High-fat versus control diet in CHCHD10 S55L mouse heart lipids, positive mode

Mice heterozygous for the CHCHD10 S55L mutation develop a mitochondrial cardiomyopathy in which the heart relies more on glycolysis and less on fatty acid oxidation. To push the heart back toward fat use, mutant mice were fed a 60% fat diet or a high-carbohydrate control diet from before birth to 75 days of age. Heart lipids were measured by reversed-phase LC-MS in positive mode.

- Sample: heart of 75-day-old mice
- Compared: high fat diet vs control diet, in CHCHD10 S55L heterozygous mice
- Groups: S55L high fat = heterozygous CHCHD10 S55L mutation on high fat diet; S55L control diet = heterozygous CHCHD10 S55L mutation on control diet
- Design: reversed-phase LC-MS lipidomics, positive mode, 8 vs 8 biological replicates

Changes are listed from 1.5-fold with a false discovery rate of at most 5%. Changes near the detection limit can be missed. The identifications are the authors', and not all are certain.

Of 264 compounds tested, 35 were higher and 42 lower in “S55L high fat” than in “S55L control diet”.

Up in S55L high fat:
molecule,fold,consistent_replicates,q
SM 42:2;3O,3.5×,8/8,1e-06
LPE O-18:1,3×,8/8,0.004
SM 40:0;O3,2.8×,8/8,2e-07
SM 34:0;O3,2.4×,8/8,4e-06
DG 36:4,2.4×,8/8,0.008
TG 46:2;O,2.2×,7/8,0.03
DG 42:8,2.1×,8/8,0.0006
SM 35:1;O2,2.1×,8/8,0.0001
Cer 36:1;O2,2×,8/8,0.004
Cer 35:1;O2,2×,8/8,0.008
SM 42:1;3O,2×,8/8,1e-06
PE P-36:2,2×,8/8,3e-06
TG 48:2;O,2×,7/8,0.05
PC O-41:7,2×,8/8,0.0004
PE P-42:4,2×,8/8,4e-05
LPE O-18:0,2×,8/8,0.004
PC 32:4,1.9×,8/8,0.004
SM 42:0;O3,1.9×,8/8,5e-05
DG 36:1,1.9×,8/8,0.0006
Cer 42:0;O3,1.8×,8/8,2e-05
Cer 42:1;O3,1.7×,8/8,0.0005
SM 36:2;O2,1.7×,8/8,0.0003
DG 42:5,1.7×,8/8,0.005
PC 38:2,1.7×,8/8,0.0009
DG 40:4,1.6×,8/8,0.0001
PC O-40:4,1.6×,8/8,3e-05
PC O-41:8,1.6×,8/8,0.04
DG 40:3,1.6×,8/8,0.03
DG 38:3,1.6×,7/8,0.02
PC O-41:6,1.6×,8/8,0.02
PE P-42:5,1.6×,8/8,0.006
DG O-40:7,1.6×,8/8,0.01
PE 40:4,1.6×,8/8,0.0001
PS 38:4,1.5×,8/8,0.0002
DG 36:0,1.5×,8/8,0.002

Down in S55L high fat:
metabolite,fold,consistent_replicates,q
PE 32:1,5.5×,8/8,2e-08
PE 34:3,3×,8/8,1e-05
PI 39:3,2.9×,8/8,4e-05
PI 36:1,2.8×,8/8,1e-05
PI 37:3,2.8×,8/8,3e-06
PE 42:6,2.7×,8/8,3e-06
PC 39:3,2.5×,8/8,0.0002
PI 36:5,2.4×,8/8,0.0003
PC O-38:3,2.4×,8/8,3e-06
PE 34:1,2.3×,8/8,2e-06
PE 41:6,2.3×,8/8,7e-05
PS 41:5,2.2×,8/8,0.0004
PI 37:2,2.2×,8/8,0.0009
PS 41:6,2.1×,8/8,0.0003
LPC 20:0,2.1×,8/8,0.01
PE 40:3,2.1×,8/8,3e-06
LPE 20:0,2×,8/8,0.02
PI 36:4,2×,8/8,7e-06
PE O-34:1,2×,8/8,5e-05
PI 39:4,2×,8/8,0.002
BMP 36:2,1.9×,8/8,0.0009
PC 32:2,1.9×,8/8,0.0005
PE 42:5,1.9×,8/8,0.007
PC 37:3,1.9×,8/8,0.0001
DG O-34:1,1.8×,8/8,0.0009
CE 22:6,1.8×,8/8,0.03
PI 38:1,1.8×,8/8,0.001
PS 38:6,1.8×,8/8,0.003
PC 39:4,1.8×,8/8,0.003
PC 38:7,1.8×,7/8,0.03
PE 42:1,1.7×,8/8,0.0008
PE 32:0,1.7×,8/8,0.0002
PC O-32:0,1.7×,8/8,1e-05
PE 34:0,1.7×,8/8,5e-05
PE 34:2,1.7×,8/8,0.001
PC 38:1,1.7×,8/8,0.0003
LPC 21:0,1.7×,8/8,0.005
PE 41:5,1.6×,7/8,0.03
DG 32:1,1.6×,7/8,0.04
HexCer 42:2;O2,1.6×,8/8,0.003
CE 20:3,1.6×,8/8,0.02
PI 37:4,1.6×,8/8,0.001

Trihydroxylated sphingomyelins (SM 42:2;3O, SM 40:0;O3), several ceramides and many diacylglycerols rise with the high-fat diet. Many lipids that fall, such as PE 32:1, PE 34:3, PI 36:1 and BMP 36:2, are raised in mutant hearts on the control diet relative to wild type. Part of this change is therefore a shift back toward the wild-type profile.